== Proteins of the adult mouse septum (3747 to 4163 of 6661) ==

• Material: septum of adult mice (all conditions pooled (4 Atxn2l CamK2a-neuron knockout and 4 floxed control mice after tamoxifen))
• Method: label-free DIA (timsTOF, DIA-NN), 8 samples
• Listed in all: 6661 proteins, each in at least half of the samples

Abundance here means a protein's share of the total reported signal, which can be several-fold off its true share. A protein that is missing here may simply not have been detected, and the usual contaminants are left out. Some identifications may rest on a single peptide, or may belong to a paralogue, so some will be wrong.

ARHGAP17: 20 ppm; STX3: 20 ppm; SLC25A44: 20 ppm; DDHD2: 20 ppm; ZW10: 20 ppm; KCNN3: 20 ppm; MRPL1: 20 ppm; PIGS: 20 ppm; CLMN: 20 ppm; EPB41L4B: 20 ppm; BCL2L1: 20 ppm; TTPAL: 20 ppm; PRPF38B: 20 ppm; OSBPL10: 20 ppm; CTIF: 20 ppm.
MRPL13: 20 ppm; DMAP1: 20 ppm; ANAPC7: 20 ppm; ALKBH5: 20 ppm; TAX1BP1: 20 ppm; APOD: 20 ppm; UBE3C: 20 ppm; EXOC6: 20 ppm; ANKRD34A: 20 ppm; AGPS: 20 ppm; CMBL: 20 ppm; CLCN6: 20 ppm; JMY: 20 ppm; LRSAM1: 20 ppm; PDE4A: 20 ppm.
CNTN3: 20 ppm; LRFN2: 20 ppm; DMAC2: 20 ppm; GOLGA5: 19 ppm; TRAPPC11: 19 ppm; FBLL1: 19 ppm; OTUD7B: 19 ppm; EVI5: 19 ppm; KIF3C: 19 ppm; MTMR6: 19 ppm; ABCA2: 19 ppm; GRIA4: 19 ppm; VAMP3: 19 ppm; PCM1: 19 ppm; VSTM2L: 19 ppm.
PGM5: 19 ppm; IGSF21: 19 ppm; MYO1C: 19 ppm; AASS: 19 ppm; DZIP3: 19 ppm; RBX1: 19 ppm; PIGT: 19 ppm; STRIP1: 19 ppm; TRAPPC4: 19 ppm; RBCK1: 19 ppm; CFAP20: 19 ppm; MRPL14: 19 ppm; SMARCA4: 19 ppm; TRAPPC1: 19 ppm; CPSF3: 19 ppm.
C20orf27: 19 ppm; TOM1L1: 19 ppm, found in 7 of 8; TTL: 19 ppm; SPRYD3: 19 ppm; PPM1L: 19 ppm; THOC7: 19 ppm; HDAC5: 19 ppm; PLPPR2: 19 ppm; RAPGEF1: 19 ppm; VPS39: 19 ppm; DDX21: 19 ppm; ASTN2: 19 ppm; CDK9: 19 ppm; C11orf96: 19 ppm; TBK1: 19 ppm.
TAB1: 19 ppm; TRA2A: 19 ppm; PHLDA3: 19 ppm; MAP2K5: 19 ppm; GNG8: 19 ppm; DCC: 19 ppm; LSM8: 19 ppm; GOLGB1: 19 ppm; TNC: 19 ppm; SLC4A8: 19 ppm; GOLGA2: 19 ppm; ICMT: 19 ppm; ADGRB2: 19 ppm; ERGIC3: 19 ppm; AJM1: 19 ppm.
MAZ: 19 ppm; NOLC1: 19 ppm; GAR1: 19 ppm; NLGN1: 19 ppm; PAG1: 19 ppm, found in 7 of 8; CDS1: 19 ppm; ARMCX3: 19 ppm; IRF2BPL: 19 ppm; LEO1: 19 ppm; PDS5A: 19 ppm; FHL2: 19 ppm; MZT1: 19 ppm; ARL2: 19 ppm; CBLN4: 19 ppm; NUP54: 19 ppm.
TRIM33: 19 ppm; NUP85: 19 ppm; CRACDL: 19 ppm; DOC2B: 19 ppm; RPE: 19 ppm; SUMF2: 19 ppm; RP2: 19 ppm; NUDT12: 19 ppm; ERBIN: 19 ppm; EDF1: 19 ppm; SBF2: 19 ppm; UBTD2: 19 ppm; LMO7: 19 ppm; DNAJC2: 19 ppm; PDCL3: 19 ppm.
SARM1: 19 ppm; BET1L: 19 ppm; NENF: 19 ppm; KIFC2: 19 ppm; UBXN2B: 19 ppm; EVA1A: 18 ppm, found in 7 of 8; PTP4A1: 18 ppm; PPP2R2B: 18 ppm; BAX: 18 ppm; EEF1AKMT2: 18 ppm; DIS3L2: 18 ppm; CALML4: 18 ppm, found in 4 of 8; SMAD1: 18 ppm; NKAP: 18 ppm, found in 7 of 8; MAK16: 18 ppm.
OSBPL11: 18 ppm; SIDT1: 18 ppm; SDF2: 18 ppm; POLR2G: 18 ppm; TNIP1: 18 ppm; RFTN1: 18 ppm; LAMA4: 18 ppm; DUSP19: 18 ppm, found in 5 of 8; CDC23: 18 ppm; LAMA5: 18 ppm; PEX11B: 18 ppm; TTC3: 18 ppm; CASQ2: 18 ppm; VAMP8: 18 ppm; DCP1A: 18 ppm.
POLR1C: 18 ppm; POLB: 18 ppm; UMPS: 18 ppm; PXN: 18 ppm; MTMR12: 18 ppm; C9orf72: 18 ppm; JAKMIP1: 18 ppm; HNMT: 18 ppm, found in 5 of 8; KIAA1191 isoform 8 (KIAA1191) from Pongo abelii: 18 ppm; RBM10: 18 ppm; LSM6: 18 ppm; KDSR: 18 ppm; TCAF1: 18 ppm; LRCH2: 18 ppm; ITGB5: 18 ppm.
TPMT: 18 ppm; MAP2K7: 18 ppm; ELAPOR2: 18 ppm; PDE8B: 18 ppm; SNIP1: 18 ppm, found in 7 of 8; SMPD1: 18 ppm; Zinc finger protein 385A (ZNF385A) from Capra hircus: 18 ppm; GRM4: 18 ppm; PANK1: 18 ppm; MSRA: 18 ppm; GANC: 18 ppm; GAB1: 18 ppm; Protein S100 (S100a11) from Phodopus roborovskii: 18 ppm; UBA5: 18 ppm; SNX15: 18 ppm.
NAA25: 18 ppm; SMPD3: 18 ppm; PHKA2: 18 ppm; APBB2: 18 ppm; OSTC: 18 ppm; PBRM1: 18 ppm; TSC22D2: 18 ppm; EFNB3: 18 ppm; PMVK: 18 ppm; ATG4B: 18 ppm; USP10: 18 ppm; EFNB1: 18 ppm; NOP16: 18 ppm, found in 7 of 8; FRYL: 18 ppm; TRIP4: 18 ppm.
RASA2: 18 ppm; CDR2L: 18 ppm; PIK3CA: 18 ppm; COG4: 18 ppm; SDK2: 18 ppm; TBC1D5: 18 ppm; DDX25: 18 ppm; DIPK1B: 18 ppm; BAG2: 18 ppm; NUDCD3: 18 ppm; RPS28: 18 ppm; RBM45: 18 ppm; TOMM7: 18 ppm, found in 6 of 8; CLSTN3: 18 ppm; SLIT1: 18 ppm.
TSPAN15: 18 ppm; GAS2: 18 ppm; PREB: 18 ppm; SLIT2: 18 ppm; Uncharacterized protein KIAA0930 homolog isoform X3 (KIAA0930) from Ursus maritimus: 18 ppm; PTAR1: 18 ppm; RNF7: 18 ppm; LIMK1: 18 ppm; NUP35: 17 ppm; CSAD: 17 ppm; KCNA3: 17 ppm; DENND11: 17 ppm; AGO1: 17 ppm; HSD17B11: 17 ppm, found in 7 of 8; EPS8L2: 17 ppm.
TOX2: 17 ppm, found in 6 of 8; HAPLN4: 17 ppm; MYL9: 17 ppm; AGPAT4: 17 ppm; CCDC32: 17 ppm, found in 7 of 8; PANK2: 17 ppm; ERF: 17 ppm; SHF: 17 ppm; Transmembrane protein 163 (Tmem163) from Mesembrinibis cayennensis: 17 ppm; CFB: 17 ppm; RNF141: 17 ppm; TSPAN9: 17 ppm, found in 7 of 8; GRAMD4: 17 ppm; INPPL1: 17 ppm; SAMD14: 17 ppm.
LRRC49: 17 ppm; NCOA7: 17 ppm; SUPV3L1: 17 ppm; BCL7A: 17 ppm, found in 5 of 8; PKN1: 17 ppm; DNER: 17 ppm; NCOA5: 17 ppm; MAP4K5: 17 ppm; TGFA: 17 ppm; MED1: 17 ppm; CDH8: 17 ppm; TBC1D22B: 17 ppm; CNTN4: 17 ppm; SCN3A: 17 ppm; ANKIB1: 17 ppm.
SH3BP5L: 17 ppm; PANX2: 17 ppm; STRADB: 17 ppm; TBC1D10A: 17 ppm; SEC14L1: 17 ppm; SCAPER: 17 ppm; RNF20: 17 ppm; FUNDC1: 17 ppm, found in 7 of 8; CETN2: 17 ppm, found in 7 of 8; KLHDC2: 17 ppm; RAB33A: 17 ppm; COLEC12: 17 ppm; MMAB: 17 ppm, found in 7 of 8; EIF2D: 17 ppm; ATRNL1: 17 ppm.
ITGA1: 17 ppm; ANKS1A: 17 ppm; PPP1R10: 17 ppm; NRIP3: 17 ppm; CYTH3: 17 ppm; DDRGK1: 17 ppm; AAMDC: 17 ppm; MTM1: 17 ppm; HMG20A: 17 ppm; LRFN1: 17 ppm; SDR39U1: 17 ppm; MAPK9: 17 ppm; TAF5L: 17 ppm; IFT46: 17 ppm; PLEKHG5: 17 ppm.
KCNT1: 17 ppm; PDE8A: 17 ppm; PLD2: 17 ppm; SAMD12: 17 ppm, found in 7 of 8; PLEKHA6: 17 ppm; PHLDA1: 17 ppm; TOR1B: 17 ppm; PPP3CC: 17 ppm; PLXND1: 17 ppm; NUDCD1: 17 ppm; SPHKAP: 17 ppm; U119B protein (Unc119b) from Oxylabes madagascariensis: 17 ppm; IPO11: 17 ppm; MCEE: 17 ppm; NOCT: 17 ppm.
IKBKG: 17 ppm; DCN: 17 ppm, found in 7 of 8; MAP3K5: 17 ppm; MAF1: 17 ppm, found in 7 of 8; YBX3: 17 ppm; CDK5R2: 17 ppm; ULK3: 17 ppm; TUBA8: 17 ppm; RAB27A: 17 ppm, found in 7 of 8; TUBGCP4: 17 ppm; ALDH3A2: 17 ppm; MCTP1: 17 ppm; USP8: 17 ppm; EIF3K: 17 ppm; UBQLN1: 17 ppm.
OTUD7A: 17 ppm; GET4: 17 ppm; SNX17: 17 ppm; MRPL40: 17 ppm, found in 6 of 8; FLRT2: 17 ppm; RTKN: 17 ppm; TRIP11: 17 ppm; MB21D2: 17 ppm; ADAT2: 16 ppm; GBF1: 16 ppm; RBSN: 16 ppm; TARS2: 16 ppm; LSM14A: 16 ppm; TXNL4A: 16 ppm; TFCP2: 16 ppm.
INTS3: 16 ppm; XRCC1: 16 ppm; CPEB4: 16 ppm; ERLEC1: 16 ppm; FBXO10: 16 ppm; INIP: 16 ppm; MICOS13: 16 ppm; MAP6D1: 16 ppm; HACE1: 16 ppm; PRKAA2: 16 ppm; RPS6KC1: 16 ppm; TP53BP2: 16 ppm; Transmembrane protein 132B (TMEM132B) from Canis lupus: 16 ppm; KIAA1549 (KIAA1549) from Nothobranchius korthausae: 16 ppm, found in 7 of 8; STT3A: 16 ppm.
RNF34: 16 ppm; DSCAML1: 16 ppm; CUTA: 16 ppm; DGUOK: 16 ppm; STAG2: 16 ppm; FEN1: 16 ppm; NDUFAF7: 16 ppm; RPAP3: 16 ppm; ZC3H14: 16 ppm; GPSM2: 16 ppm, found in 7 of 8; MTSS2: 16 ppm; TTC38: 16 ppm; MSI1: 16 ppm; PKIG: 16 ppm; STMN4: 16 ppm.
TBC1D4: 16 ppm; BCS1L: 16 ppm; TSC1: 16 ppm; ACVR1: 16 ppm, found in 7 of 8; GOSR2: 16 ppm; XPO5: 16 ppm, found in 7 of 8; NGB: 16 ppm; RHOT2: 16 ppm; SYT11: 16 ppm, found in 7 of 8; FAHD1: 16 ppm; COG3: 16 ppm; SNX7: 16 ppm; UNC5A: 16 ppm, found in 7 of 8; ENPP5: 16 ppm; DNAJC16: 16 ppm, found in 6 of 8.
GTF2F1: 16 ppm; DBR1: 16 ppm; C1QTNF4: 16 ppm; PPIL3: 16 ppm; PKP2: 16 ppm; ADHFE1: 16 ppm; UBQLN4: 16 ppm; SLC4A2: 16 ppm, found in 5 of 8; SRXN1: 16 ppm; RSRC2: 16 ppm; USP30: 16 ppm; MRPL2: 16 ppm; IRF2BP1: 16 ppm; CPOX: 16 ppm; INTS1: 16 ppm.
EDC4: 16 ppm; NXF1: 16 ppm; EPB41L4A: 16 ppm, found in 7 of 8; GARNL3: 16 ppm; DUS3L: 16 ppm; SKIC2: 16 ppm; MKLN1: 16 ppm; CNNM1: 16 ppm; CDH10: 16 ppm; TBC1D17: 16 ppm, found in 7 of 8; NUP43: 16 ppm, found in 7 of 8; ABCA5: 16 ppm; ATP12A: 16 ppm; C2orf69: 16 ppm; PRPF40B: 16 ppm.
RMC1: 16 ppm; IGLON5: 16 ppm, found in 7 of 8; MAST1: 16 ppm; CUX1: 16 ppm; AFAP1: 16 ppm; PODXL: 16 ppm, found in 7 of 8; ANAPC1: 16 ppm; CCDC91: 16 ppm; BLTP1: 16 ppm; SCPEP1: 16 ppm; EHD2: 16 ppm; NFAT5: 16 ppm.